## Rat cerebral cortex metabolites in a post-stroke depression model versus sham (negative-mode LC-MS)

Rats underwent 60 minutes of middle cerebral artery occlusion to cause a focal cortical stroke. They were then kept in social isolation under three weeks of chronic unpredictable mild stress, which included food and water deprivation, cold swimming and tail pinch. Sham-operated rats were housed in groups. Both groups received vehicle, and cortex was analysed by untargeted LC-MS in negative ion mode.

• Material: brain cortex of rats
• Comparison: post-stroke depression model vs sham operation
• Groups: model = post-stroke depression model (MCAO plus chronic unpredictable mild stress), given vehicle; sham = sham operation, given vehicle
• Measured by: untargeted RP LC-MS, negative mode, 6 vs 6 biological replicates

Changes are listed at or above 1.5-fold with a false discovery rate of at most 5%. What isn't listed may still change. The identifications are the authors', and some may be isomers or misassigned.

Of 188 compounds compared, 20 were higher and 15 lower in “model” than in “sham”.

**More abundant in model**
Thymine: 6.4x, 6/6 agree; Cholic acid: 3.5x, 6/6 agree; Lipoic acid: 3x, 5/6 agree; FMN: 2.9x, 6/6 agree; Phenylacetaldehyde: 2.7x, 6/6 agree; Tridecanoic acid: 2.7x, 6/6 agree; S-Carboxymethylcysteine: 2.5x, 6/6 agree; FAD: 2.5x, 6/6 agree; Spermine: 2.4x, 6/6 agree; Protoporphyrin IX: 2.4x, 6/6 agree; UTP: 2.1x, 6/6 agree; Porphobilinogen: 2x, 6/6 agree; Galactose 1-phosphate: 1.8x, 6/6 agree; Vitamin D3: 1.8x, 6/6 agree; 5-Hydroxyindoleacetic acid: 1.7x, 6/6 agree.
Urocanic acid: 1.6x, 6/6 agree; Succinic acid: 1.6x, 6/6 agree; Docosahexaenoic acid: 1.6x, 6/6 agree; Allantoin: 1.5x, 6/6 agree; Gulonolactone: 1.5x, 6/6 agree.

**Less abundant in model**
Arachidonic acid: 4.7x, 6/6 agree; 5-Methoxyindole-3-acetic acid: 3.6x, 6/6 agree; 5-Hydroxymethylcytidine: 3.1x, 6/6 agree; Glucose 1,6-bisphosphate: 2.8x, 6/6 agree; O-Phosphoserine: 2.2x, 6/6 agree; Ursodeoxycholic acid: 2.2x, 6/6 agree; Hypotaurine: 2.2x, 6/6 agree; Xanthine: 1.9x, 6/6 agree; Glycerol 3-phosphate: 1.8x, 6/6 agree; Spermidine: 1.7x, 6/6 agree; N-Acetylneuraminic acid: 1.7x, 6/6 agree; 3-Aminoisobutyric acid: 1.6x, 6/6 agree; DOPA: 1.6x, 6/6 agree; Maleic acid: 1.5x, 6/6 agree; 4-Methyl-2-oxopentanoic acid: 1.5x, 6/6 agree.

Among the increases are the flavin cofactors FMN and FAD and the heme precursors porphobilinogen and protoporphyrin IX, with thymine showing the largest rise. Free arachidonic acid shows the largest fall.